# Proteins in conditioned medium of human umbilical vein endothelial cells cultured under static conditions

Human umbilical vein endothelial cells (HUVEC) at early passage were grown for 24 hours in completely filled flasks kept still in an ordinary incubator. These flasks were the static controls for cultures rotated on a random positioning machine to simulate microgravity. The medium contained fetal bovine serum, so it was concentrated and passed through a ProteoMiner bead kit to deplete abundant serum proteins, and proteins also found in medium alone were excluded. The bead step compresses differences in abundance, so the ranking is only a rough guide to amounts.

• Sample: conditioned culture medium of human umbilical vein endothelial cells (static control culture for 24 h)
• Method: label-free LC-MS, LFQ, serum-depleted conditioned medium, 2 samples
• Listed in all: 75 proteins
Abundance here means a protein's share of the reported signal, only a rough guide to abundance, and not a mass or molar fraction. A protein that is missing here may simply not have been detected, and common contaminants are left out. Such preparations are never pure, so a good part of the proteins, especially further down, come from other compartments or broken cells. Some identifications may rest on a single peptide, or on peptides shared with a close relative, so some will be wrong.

• VIM (Vimentin) [P08670] [22%, annotated in: cytoplasm and cytoskeleton]
• ACTG1 (Actin, cytoplasmic 2) [Q5ZMQ2] [18%, annotated in: cytoplasm and cytoskeleton]
• EEF1A1 (Elongation factor 1-alpha 1) [Q66RN5] [6.4%, annotated in: cytoplasm and nucleus]
• MYH9 (Myosin-9) [P35579] [6%, annotated in: cytoplasm and cytoskeleton]
• GAPDH (Glyceraldehyde-3-phosphate dehydrogenase) [P04406] [4.9%, annotated in: cytoplasm and cytosol]
• ANXA2 (Annexin A2) [Q5R5A0] [2.6%, annotated in: secreted and extracellular space]
• CFL1 (Cofilin-1) [P23528] [2.3%, annotated in: nucleus and cytoplasm]
• HSP90AB1 (Heat shock protein HSP 90-beta) [Q9GKX8] [2%, annotated in: cytoplasm and melanosome]
• ENO1 (Alpha-enolase) [P06733] [1.7%, annotated in: cytoplasm and cell membrane]
• TPM4 (Tropomyosin alpha-4 chain) [P67937] [1.6%, annotated in: cytoplasm and cytoskeleton]
• HSPA8 (Heat shock cognate 71 kDa protein) [Q71U34] [1.4%, annotated in: cytoplasm and melanosome]
• CALR (Calreticulin) [Q4VIT5] [1.3%, annotated in: endoplasmic reticulum and cytoplasm]
• PKM (Pyruvate kinase PKM) [P14618] [1.3%, annotated in: cytoplasm and nucleus]
• PFN1 (Profilin-1) [P07737] [1.3%, annotated in: cytoplasm and cytoskeleton]
• YWHAZ (14-3-3 protein zeta/delta) [Q5R651] [1.2%, annotated in: cytoplasm and melanosome]
• TXNDC5 (Thioredoxin domain-containing protein 5) [Q8NBS9] [1.2%, annotated in: endoplasmic reticulum]
• MSN (Moesin) [P26038] [0.97%, annotated in: cell membrane and cytoplasm]
• HSPA5 (Endoplasmic reticulum chaperone BiP) [P07823] [0.93%, annotated in: endoplasmic reticulum and melanosome]
• EEF2 (Elongation factor 2) [Q5R8Z3] [0.82%, annotated in: cytoplasm and nucleus]
• PRDX1 (Peroxiredoxin-1) [Q6B4U9] [0.77%, annotated in: cytoplasm]
• MYL6 (Myosin light polypeptide 6) [Q5R844] [0.74%]
• ANXA1 (Annexin A1) [P04083] [0.73%, annotated in: nucleus and cytoplasm]
• TPI1 (Triosephosphate isomerase) [P00939] [0.72%, annotated in: cytoplasm]
• ANXA5 (Annexin A5) [Q5R1W0] [0.68%]
• ACTN1 (Alpha-actinin-1) [Q3B7N2] [0.66%, annotated in: cytoplasm and cytoskeleton]
• FLNA (Filamin-A) [P21333] [0.61%, annotated in: cytoplasm and cell cortex]
• Npm1 (Nucleophosmin) [Q61937] [0.56%, annotated in: nucleus and nucleolus]
• TAGLN2 (Transgelin-2) [P37802] [0.56%]
• LGALS1 (Galectin-1) [P09382] [0.55%, annotated in: secreted and extracellular space]
• GSTP1 (Glutathione S-transferase P) [P09211] [0.47%, annotated in: cytoplasm and mitochondrion]
• HSPB1 (Heat shock protein beta-1) [P04792] [0.47%, annotated in: cytoplasm and nucleus]
• MYL12A/MYL9 (Myosin regulatory light chain 12A) [Q5RC34] [0.45%]
• ALDOA (Fructose-bisphosphate aldolase A) [Q5NVR5] [0.45%, annotated in: cytoplasm and myofibril]
• PSAP (Prosaposin) [P07602] [0.44%, annotated in: lysosome and secreted]
• LMNA (Prelamin-A/C) [P02545] [0.41%, annotated in: nucleus and nucleoplasm]
• SERPINE1 (Plasminogen activator inhibitor 1) [P05121] [0.4%, annotated in: secreted]
• ENG (Endoglin) [P17813] [0.35%, annotated in: cell membrane]
• HNRNPA1 (Heterogeneous nuclear ribonucleoprotein A1) [P09867] [0.33%, annotated in: nucleus and cytoplasm]
• LDHB (L-lactate dehydrogenase B chain) [Q4R5B6] [0.32%, annotated in: cytoplasm and mitochondrion]
• HNRNPA2B1 (Heterogeneous nuclear ribonucleoproteins A2/B1) [Q2HJ60] [0.29%, annotated in: nucleus and nucleoplasm]
• PDIA3 (Protein disulfide-isomerase A3) [Q5RDG4] [0.29%, annotated in: endoplasmic reticulum and melanosome]
• HSP90B1 (Endoplasmin) [Q5R6F7] [0.27%, annotated in: endoplasmic reticulum and sarcoplasmic reticulum lumen]
• EEF1B (Elongation factor 1-beta) [P34826] [0.27%]
• EIF5A (Eukaryotic translation initiation factor 5A-1) [Q6EWQ7] [0.27%, annotated in: cytoplasm and nucleus]
• TPT1 (Translationally-controlled tumor protein) [Q5E984] [0.25%, annotated in: cytoplasm]
• TAGLN (Transgelin) [Q9TS87] [0.24%, annotated in: cytoplasm]
• SH3BGRL3 (SH3 domain-binding glutamic acid-rich-like protein 3) [Q5RC61] [0.24%, annotated in: cytoplasm and cytosol]
• S100A6 (Protein S100-A6) [P06703] [0.23%, annotated in: nucleus and cytoplasm]
• FKBP1A (Peptidyl-prolyl cis-trans isomerase FKBP1A) [P62943] [0.21%, annotated in: cytoplasm and cytosol]
• FLNB (Filamin-B) [O75369] [0.21%, annotated in: cytoplasm and cell cortex]
• P4HB (Protein disulfide-isomerase) [Q2HWU2] [0.2%, annotated in: endoplasmic reticulum and melanosome]
• Tubb2b (Tubulin beta chain) [P02554] [0.2%, annotated in: cytoplasm and cytoskeleton]
• LDHA (L-lactate dehydrogenase A chain) [Q5R5F0] [0.2%, annotated in: cytoplasm]
• MARCKS (Myristoylated alanine-rich C-kinase substrate) [P29966] [0.19%, annotated in: cell membrane and cytoplasm]
• YWHAE (14-3-3 protein epsilon) [Q5ZMT0] [0.18%, annotated in: nucleus and cytoplasm]
• YWHAQ (14-3-3 protein theta) [Q6Q6X0] [0.18%, annotated in: cytoplasm]
• H2AJ (Histone H2A.J) [Q4R3X5] [0.17%, annotated in: nucleus and chromosome]
• ATP5F1B (ATP synthase F(1) complex catalytic subunit beta, mitochondrial) [Q0QEP2] [0.17%, annotated in: mitochondrion]
• CLTC (Clathrin heavy chain 1) [P49951] [0.14%, annotated in: cytoplasmic vesicle membrane and membrane]
• PTMA (Prothymosin alpha) [Q5R790] [0.14%, annotated in: nucleus]
• CAP1 (Adenylyl cyclase-associated protein 1) [Q01518] [0.14%, annotated in: cell membrane]
• VCP (Transitional endoplasmic reticulum ATPase) [Q3ZBT1] [0.14%, annotated in: cytoplasm and cytosol]
• YBX1 (Y-box-binding protein 1) [P67808] [0.13%, annotated in: cytoplasm and nucleus]
• C1QBP (Complement component 1 Q subcomponent-binding protein, mitochondrial) [Q07021] [0.13%, annotated in: mitochondrion and nucleus]
• PLS3 (Plastin-3) [A7E3Q8] [0.12%, annotated in: cytoplasm]
• PDIA6 (Protein disulfide-isomerase A6) [Q15084] [0.12%, annotated in: endoplasmic reticulum and cell membrane]
• YWHAB (14-3-3 protein beta/alpha) [Q5ZLQ6] [0.11%, annotated in: cytoplasm]
• Actn4 (Alpha-actinin-4) [Q9QXQ0] [0.1%, annotated in: nucleus and cytoplasm]
• HSP90AA1 (Heat shock protein HSP 90-alpha) [Q9GKX7] [0.096%, annotated in: nucleus and cytoplasm]
• PGAM1 (Phosphoglycerate mutase 1) [Q5RFB8] [0.095%]
• HSPD1 (60 kDa heat shock protein, mitochondrial) [P10809] [0.094%, annotated in: mitochondrion]
• SERPINH1 (Serpin H1) [Q5RBS3] [0.092%, annotated in: endoplasmic reticulum]
• PNP (Purine nucleoside phosphorylase) [P00491] [0.059%, annotated in: cytoplasm]
• VCL (Vinculin) [P26234] [0.031%, annotated in: cell membrane and cell junction]
• NONO (Non-POU domain-containing octamer-binding protein) [Q5RFL9] [0.028%, annotated in: nucleus and nucleolus]

Cytoskeletal proteins lead the list, with vimentin, cytoplasmic actin, non-muscle myosin-9, cofilin and profilin, alongside glycolytic enzymes and chaperones. These are typical of proteins released by dying or damaged cells and in extracellular vesicles. Secreted endothelial products such as plasminogen activator inhibitor 1, endoglin and galectin-1 are also present.